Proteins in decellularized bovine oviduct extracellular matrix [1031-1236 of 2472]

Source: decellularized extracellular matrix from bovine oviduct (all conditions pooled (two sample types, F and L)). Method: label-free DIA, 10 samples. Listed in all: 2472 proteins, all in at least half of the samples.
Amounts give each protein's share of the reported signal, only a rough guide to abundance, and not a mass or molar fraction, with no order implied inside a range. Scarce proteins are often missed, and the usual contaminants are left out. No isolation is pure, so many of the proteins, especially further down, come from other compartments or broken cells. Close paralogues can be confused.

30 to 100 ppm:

| gene | protein id | protein name | usual location |
| --- | --- | --- | --- |
| A0A3Q1N173 | A0A3Q1N173 | Uncharacterized protein |  |
| A0A6B9SEE4 | A0A6B9SEE4 | Ig lamda chain variable region |  |
| ACADVL | P48818 | Very long-chain specific acyl-CoA dehydrogenase, mitochondrial | mitochondrion |
| ACTL6A | A4IFJ8 | ACTL6A protein |  |
| AHCY | Q3MHL4 | Adenosylhomocysteinase | cytoplasm and melanosome |
| AHSA1 | Q3T0G3 | AHA1, activator of heat shock 90kDa protein ATPase homolog 1 (Yeast) |  |
| AIMP1 | A0A3Q1MI13 | Aminoacyl tRNA synthetase complex interacting multifunctional protein 1 |  |
| ALDH18A1 | Q2KJH7 | Delta-1-pyrroline-5-carboxylate synthase |  |
| ALYREF | Q3T0I4 | THO complex subunit 4 | nucleus and cytoplasm |
| ANKFY1 | A0A3Q1MD15 | Ankyrin repeat and FYVE domain containing 1 |  |
| ANXA8 | Q95L54 | Annexin A8 |  |
| AP2A1 | E1BMW2 | AP-2 complex subunit alpha |  |
| AP2M1 | Q3ZC13 | AP-2 complex subunit mu | cell membrane and membrane |
| APOE | Q03247 | Apolipoprotein E | secreted and extracellular space |
| ARFGAP3 | Q17R07 | ADP-ribosylation factor GTPase-activating protein 3 | cytoplasm and Golgi |
| ARHGEF17 | A0A3Q1MT41 | Rho guanine nucleotide exchange factor 17 |  |
| ASH2L | E1BEP4 | ASH2 like, histone lysine methyltransferase complex subunit |  |
| ASS1 | P14568 | Argininosuccinate synthase | cytoplasm and cytosol |
| ATP1B1 | A0A3Q1MAQ1 | Sodium/potassium-transporting ATPase subunit beta |  |
| ATP5MF | Q28851 | ATP synthase F(0) complex subunit f, mitochondrial | mitochondrion |
| ATP5PB | P13619 | ATP synthase peripheral stalk subunit b, mitochondrial | mitochondrion |
| ATP6V1A | P31404 | V-type proton ATPase catalytic subunit A | cytoplasm and cytosol |
| BCKDHB | P21839 | 2-oxoisovalerate dehydrogenase subunit beta, mitochondrial | mitochondrion |
| BPHL | F1MFG7 | Biphenyl hydrolase like |  |
| BSG | F6RFP6 | Basigin |  |
| C1QTNF7 | A0A3B0ITQ7 | Adiponectin G |  |
| C5 | A0A0F6QMJ3 | Complement component 5 |  |
| CAD | F1MVC0 | CAD protein |  |
| CBR3 | Q0VC97 | Carbonyl reductase (NADPH) |  |
| CCAR1 | E1BJ81 | Cell division cycle and apoptosis regulator 1 |  |
| CCDC39 | E1BM70 | Coiled-coil domain-containing protein 39 | cytoplasm and cytoskeleton |
| CDK5 | Q02399 | Cyclin-dependent kinase 5 | nucleus and cytoplasm |
| CHD4 | F1N3F6 | DNA helicase |  |
| CHID1 | Q5EAB4 | Chitinase domain-containing protein 1 | secreted and lysosome |
| CHMP1A | F6RC54 | Charged multivesicular body protein 1a |  |
| CIAO1 | Q32PJ6 | Probable cytosolic iron-sulfur protein assembly protein CIAO1 | cytoplasm |
| CIP29 | Q2TBX1 | Cytokine induced protein 29 kDa |  |
| CNBP | Q3T0Q6 | CCHC-type zinc finger nucleic acid binding protein | nucleus and cytoplasm |
| CNPY2 | Q1LZ72 | Canopy 2 homolog (Zebrafish) |  |
| COPB1 | A0JN39 | Coatomer subunit beta | cytoplasm and cytosol |
| CPSF4 | O19137 | Cleavage and polyadenylation specificity factor subunit 4 | nucleus |
| CPSF7 | F1MU62 | Cleavage and polyadenylation specific factor 7 |  |
| CSDE1 | A0A3Q1ML77 | Cold shock domain containing E1 |  |
| CSK | Q0VBZ0 | Tyrosine-protein kinase CSK | cytoplasm and cell membrane |
| CSNK2A1 | P68399 | Casein kinase II subunit alpha | nucleus |
| CSRP2 | Q32LE9 | Cysteine and glycine-rich protein 2 | nucleus |
| CYB5R3 | P07514 | NADH-cytochrome b5 reductase 3 | endoplasmic reticulum and mitochondrion |
| CYC1 | P00125 | Cytochrome c1, heme protein, mitochondrial | mitochondrion |
| DCTPP1 | Q32KY6 | dCTP pyrophosphatase 1 | cytoplasm and cytosol |
| DDX19A | Q3ZBV2 | ATP-dependent RNA helicase DDX19A | cytoplasm and nucleus |
| DDX31 | A6QP73 | DEAD-box helicase 31 |  |
| DECR1 | A0A3Q1LNW7 | 2,4-dienoyl-CoA reductase 1 |  |
| DHX15 | A5D7D9 | RNA helicase |  |
| DNM2 | A6H7I5 | Dynamin-2 | cytoplasm and cytoskeleton |
| DYNC2I2 | F1MTS5 | Dynein 2 intermediate chain 2 |  |
| DYNLT3 | A0A3Q1MSR8 | Dynein light chain Tctex-type 3 |  |
| ECHS1 | Q58DM8 | Enoyl-CoA hydratase, mitochondrial | mitochondrion |
| EIF1AX | Q32LC3 | Eukaryotic translation initiation factor 4C |  |
| EIF2S3 | Q2KHU8 | Eukaryotic translation initiation factor 2 subunit 3 | cytoplasm and cytosol |
| EIF3B | A7MB16 | Eukaryotic translation initiation factor 3 subunit B | cytoplasm and stress granule |
| EIF3J | Q0VCU8 | Eukaryotic translation initiation factor 3 subunit J | cytoplasm |
| EIF3K | Q3T0V3 | Eukaryotic translation initiation factor 3 subunit K | nucleus and cytoplasm |
| EIF4E | Q9N0T5 | Eukaryotic translation initiation factor 4E | cytoplasm and p-body |
| ELP6 | E1BNP5 | Elongator complex protein 6 |  |
| EMID1 | A0A3Q1LU06 | EMI domain containing 1 |  |
| EMILIN2 | A0A3Q1LL18 | Elastin microfibril interfacer 2 |  |
| ERC1 | A0A3Q1LTK7 | ELKS/RAB6-interacting/CAST family member 1 |  |
| ESYT1 | A0JN43 | Extended synaptotagmin 1 |  |
| ESYT2 | A0A3Q1M4B7 | Extended synaptotagmin 2 |  |
| ETFB | Q2TBV3 | Electron transfer flavoprotein subunit beta | mitochondrion |
| F2 | P00735 | Prothrombin | secreted and extracellular space |
| FAU | P62866 | Small ribosomal subunit protein eS30 |  |
| FBLN2 | A0A3Q1LJK4 | Fibulin 2 |  |
| FBN2 | F1MTZ4 | Fibrillin 2 |  |
| FHL5 | Q2YDK0 | Four and a half LIM domains protein 5 | nucleus |
| FLOT1 | Q08DN8 | Flotillin-1 | cell membrane and endosome |
| G3BP2 | A0A3Q1MHI5 | G3BP stress granule assembly factor 2 |  |
| GALE | Q3T105 | UDP-glucose 4-epimerase |  |
| GCDH | Q2KHZ9 | Glutaryl-CoA dehydrogenase, mitochondrial | mitochondrion |
| GCSH | P20821 | Glycine cleavage system H protein, mitochondrial | mitochondrion |
| GNA11 | P38409 | Guanine nucleotide-binding protein subunit alpha-11 | cell membrane and cytoplasm |
| GRB2 | Q3T0F9 | Growth factor receptor-bound protein 2 |  |
| HCFC1 | A0A3Q1NNQ9 | Host cell factor C1 |  |
| HDAC1 | Q32PJ8 | Histone deacetylase 1 | nucleus |
| HGS | Q0V8S0 | Hepatocyte growth factor-regulated tyrosine kinase substrate | cytoplasm and early endosome membrane |
| HNRNPAB | A0A3Q1LZD9 | Heteroous nuclear ribonucleoprotein A/B |  |
| HSPH1 | Q0IIM3 | Heat shock protein 105 kDa | cytoplasm |
| IGBP1 | A7YY24 | IGBP1 protein |  |
| ITGA5 | Q27977 | Integrin alpha-5 | cell membrane and cell junction |
| KANK3 | E1BNU3 | KN motif and ankyrin repeat domains 3 |  |
| KCTD14 | F1MDD6 | Potassium channel tetramerization domain containing 14 |  |
| KIF5B | A0A3Q1MXL6 | Kinesin-like protein |  |
| KLC2 | Q08DH4 | Kinesin light chain |  |
| KLC4 | Q2HJJ0 | Kinesin light chain 4 | cytoplasm and cytoskeleton |
| LAMP2 | Q3SZJ7 | Lysosomal-associated membrane protein 2 |  |
| LANCL2 | A6QPG6 | LANCL2 protein |  |
| LCP1 | A0A3Q1LSN0 | Lymphocyte cytosolic protein 1 |  |
| LMCD1 | Q17QE2 | LIM and cysteine-rich domains protein 1 | cytoplasm and nucleus |
| LMO4 | Q3SWZ8 | LIM domain transcription factor LMO4 |  |
| LOC516355 | F1MYQ8 | Luc7-like protein |  |
| LTBP2 | Q28019 | Latent-transforming growth factor beta-binding protein 2 | secreted and extracellular space |
| LZTFL1 | Q3ZBL4 | Leucine zipper transcription factor-like protein 1 | cytoplasm |
| MACF1 | F1N6H4 | Microtubule actin crosslinking factor 1 |  |
| MBNL1 | A0A3Q1LJR6 | Muscleblind like splicing regulator 1 |  |
| MDH1 | Q3T145 | Malate dehydrogenase, cytoplasmic | cytoplasm and cytosol |
| MRGPRF | Q17QL0 | MRGPRF protein |  |
| MT-CO2 | P68530 | Cytochrome c oxidase subunit 2 | mitochondrion |
| MUSTN1 | Q32KU9 | Musculoskeletal embryonic nuclear protein 1 | nucleus and cytoplasm |
| MX1 | P79135 | Interferon-induced GTP-binding protein Mx1 | cytoplasm and endoplasmic reticulum |
| NDUFA8 | P42029 | NADH dehydrogenase [ubiquinone] 1 alpha subcomplex subunit 8 | mitochondrion |
| NPR3 | P10730 | Atrial natriuretic peptide receptor 3 | cell membrane |
| NRBP1 | Q08DY5 | Nuclear receptor binding protein 1 |  |
| NSF | A0A3Q1LSE5 | Vesicle-fusing ATPase |  |
| NUCB1 | Q0P569 | Nucleobindin-1 | Golgi and cytoplasm |
| NUCB2 | F6Q8A8 | Nucleobindin 2 |  |
| NUCKS1 | Q29S11 | Nuclear ubiquitous casein and cyclin-dependent kinase substrate 1 | nucleus and chromosome |
| NUDCD2 | Q32KU8 | NudC domain containing 2 |  |
| OLA1 | Q2HJ33 | Obg-like ATPase 1 | cytoplasm and nucleus |
| PAICS | F1MN04 | Multifunctional protein ADE2 |  |
| PAK2 | A0A3Q1M0G8 | Non-specific serine/threonine protein kinase |  |
| PAPLN | A0A3Q1LL32 | Papilin, proteoglycan like sulfated glycoprotein |  |
| PARP1 | P18493 | Poly [ADP-ribose] polymerase 1 | chromosome and nucleus |
| PC | Q29RK2 | Pyruvate carboxylase, mitochondrial | mitochondrion |
| PCBD1 | Q3ZBD3 | Pterin-4-alpha-carbinolamine dehydratase | cytoplasm and nucleus |
| PCM1 | A0A3Q1LFH6 | Pericentriolar material 1 |  |
| PCOLCE | Q2HJB6 | Procollagen C-endopeptidase enhancer |  |
| PDCD4 | A0A3Q1MZU3 | Programmed cell death protein 4 |  |
| PHB2 | Q2HJ97 | Prohibitin-2 | mitochondrion and cytoplasm |
| PLBD2 | Q2KIY5 | Putative phospholipase B-like 2 | lysosome |
| PPP2CA | P67774 | Serine/threonine-protein phosphatase 2A catalytic subunit alpha isoform | cytoplasm and nucleus |
| PPP6C | Q2KIC7 | Serine/threonine-protein phosphatase |  |
| PRKAR1A | P00514 | cAMP-dependent protein kinase type I-alpha regulatory subunit | cell membrane |
| PRXL2A | Q3ZBK2 | Peroxiredoxin-like 2A | cytoplasm and secreted |
| PSMB2 | Q5E9K0 | Proteasome subunit beta type-2 | cytoplasm and nucleus |
| PSMC2 | Q5E9F9 | 26S proteasome regulatory subunit 7 | cytoplasm and nucleus |
| PSMD14 | Q17QP9 | 26S proteasome regulatory subunit RPN11 |  |
| PSMD2 | P56701 | 26S proteasome non-ATPase regulatory subunit 2 |  |
| PSME3 | E1BM26 | Proteasome activator subunit 3 |  |
| PTGIS | Q29626 | Prostacyclin synthase | endoplasmic reticulum |
| PUF60 | Q2HJG2 | Poly(U)-binding-splicing factor PUF60 | nucleus |
| PYGB | Q3B7M9 | Glycogen phosphorylase, brain form |  |
| Q58CU6 | Q58CU6 | Uncharacterized protein C1orf198 homolog | cytoplasm |
| RAB11B | Q3MHP2 | Ras-related protein Rab-11B | recycling endosome membrane and cytoplasmic vesicle |
| RAB2A | Q148J4 | RAB2A, member RAS onco family |  |
| RAD50 | G3X6W2 | RAD50 double strand break repair protein |  |
| RAP2C | Q08DI5 | Ras-related protein Rap-2c | cytoplasm and recycling endosome membrane |
| RBMX | D3JUI8 | RNA-binding motif protein, X chromosome |  |
| RBPMS | A0A3Q1ME01 | RNA binding protein, mRNA processing factor |  |
| RCN3 | Q2KJ39 | Reticulocalbin-3 | endoplasmic reticulum |
| RHOA | P61585 | Transforming protein RhoA | cell membrane and cytoplasm |
| ROPN1L | Q3T024 | Ropporin-1-like protein | cell projection and cilium |
| RPA1 | Q0VCV0 | Replication protein A subunit |  |
| RPL18 | Q5E973 | Large ribosomal subunit protein eL18 | cytoplasm and cytosol |
| RPL19 | Q3T0W9 | Large ribosomal subunit protein eL19 | cytoplasm |
| RPL24 | Q862I1 | Large ribosomal subunit protein eL24 | cytoplasm |
| RPL31 | Q56JX3 | Large ribosomal subunit protein eL31 | cytoplasm |
| RPL36A | Q3SZ59 | Large ribosomal subunit protein eL42 | cytoplasm |
| RPL7A | Q2TBQ5 | Large ribosomal subunit protein eL8 | cytoplasm |
| RPS16 | Q3T0X6 | Small ribosomal subunit protein uS9 | cytoplasm and nucleus |
| RPS17 | A5PK63 | Small ribosomal subunit protein eS17 | cytoplasm and nucleus |
| RPS24 | Q56JU9 | Small ribosomal subunit protein eS24 | cytoplasm and nucleus |
| RPS9 | A6QLG5 | Small ribosomal subunit protein uS4 | cytoplasm and nucleus |
| RRP9 | A0A3Q1LS94 | Ribosomal RNA processing 9, U3 small nucleolar RNA binding protein |  |
| SAA1 | P35541 | Serum amyloid A protein | secreted |
| SAR1A | Q3T0D7 | Small COPII coat GTPase SAR1A | endoplasmic reticulum and Golgi |
| SCP2 | P07857 | Sterol carrier protein 2 | peroxisome and cytoplasm |
| SEC22B | A0A3Q1MMA1 | SEC22 vesicle-trafficking protein homolog B |  |
| SEC23B | Q3SZN2 | Protein transport protein Sec23B | cytoplasmic vesicle and copii-coated vesicle membrane |
| SEC24D | F1MV07 | SEC24 homolog D, COPII coat complex component |  |
| SEPHS1 | Q0VC82 | Selenide, water dikinase 1 | cell membrane and nucleus |
| SERPINA3-4/SERPINA3-6/SERPINA3-3 | A2I7N0 | Serpin A3-4 | cytoplasmic vesicle and secretory vesicle |
| SERPINB6 | O02739 | Serpin B6 | cytoplasm |
| SERPIND1 | A6QPP2 | SERPIND1 protein |  |
| SERPINI2 | A6QPW6 | SERPINI2 protein |  |
| SF3B3 | A0JN52 | Splicing factor 3B subunit 3 | nucleus |
| SFXN1 | Q5E9M8 | Sideroflexin-1 | mitochondrion |
| SFXN3 | A6QP55 | Sideroflexin-3 | mitochondrion |
| SLC25A4 | P02722 | ADP/ATP translocase 1 | mitochondrion and membrane |
| SMARCC2 | A0A3Q1LVW2 | SWI/SNF related, matrix associated, actin dependent regulator of chromatin subfamily c member 2 |  |
| SMC3 | O97594 | Structural maintenance of chromosomes protein 3 | nucleus and chromosome |
| SNAP29 | Q0II86 | Synaptosomal-associated protein 29 | cytoplasm and Golgi |
| SNRPD2 | Q3SZF8 | Small nuclear ribonucleoprotein Sm D2 | cytoplasm and cytosol |
| SNTB1 | F1MDV3 | Syntrophin beta 1 |  |
| SNU13 | Q3B8S0 | NHP2-like protein 1 | nucleus and nucleolus |
| SPA17 | F1MI43 | Sperm autoantigenic protein 17 |  |
| SPATA18 | E1BLK7 | Mitochondria-eating protein | cytoplasm and cytosol |
| SPP2 | Q27967 | Secreted phosphoprotein 24 | secreted |
| SQOR | F1MKF8 | Sulfide quinone oxidoreductase |  |
| SSR4 | Q2TBX5 | Translocon-associated protein subunit delta | endoplasmic reticulum |
| STOML2 | Q32LL2 | Stomatin-like protein 2, mitochondrial | cell membrane and mitochondrion |
| STXBP1 | P61763 | Syntaxin-binding protein 1 | cytoplasm and cytosol |
| SYNE2 | F1MF78 | Spectrin repeat containing nuclear envelope protein 2 |  |
| TALDO1 | Q2TBL6 | Transaldolase | cytoplasm |
| TARS1 | Q3ZBV8 | Threonine--tRNA ligase 1, cytoplasmic | cytoplasm |
| THRAP3 | A0A3Q1NI32 | Thyroid hormone receptor associated protein 3 |  |
| TMED10 | Q5E971 | Transmembrane emp24 domain-containing protein 10 | endoplasmic reticulum and Golgi |
| TN-X | O18977 | Tenascin-X |  |
| TNKS1BP1 | A0A3Q1N4H7 | Tankyrase 1 binding protein 1 |  |
| TOM1 | A0A3Q1MAL1 | Target of myb1 membrane trafficking protein |  |
| TRIM25 | A0A3Q1LSP2 | Tripartite motif containing 25 |  |
| TWF1 | Q56JV6 | Twinfilin-1 | cytoplasm and cytoskeleton |
| U2AF2 | Q24JZ8 | Splicing factor U2AF subunit |  |
| UFD1 | A0A3Q1N3E8 | Ubiquitin recognition factor in ER associated degradation 1 |  |
| USP4 | A6QR55 | Ubiquitin carboxyl-terminal hydrolase 4 | cytoplasm and nucleus |
| WASF2 | A2VDK6 | Actin-binding protein WASF2 | cytoplasm and cytoskeleton |
| WDR82 | A7Z085 | WD repeat domain 82 |  |